alpha-Adaptin – AP-2 complex subunit alpha in Anopheles gambiae

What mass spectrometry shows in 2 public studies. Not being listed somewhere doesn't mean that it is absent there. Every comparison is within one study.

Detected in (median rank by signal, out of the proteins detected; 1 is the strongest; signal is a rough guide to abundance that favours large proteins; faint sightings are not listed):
- salivary gland: #510 of 2600 (1 study)
- salivary gland (Anopheles gambiae with Plasmodium berghei): #560 of 3000 (1 study)
- Ag55 cells (Anopheles gambiae with Autographa californica multiple nucleopolyhedrovirus): #610 of 1300 (1 study)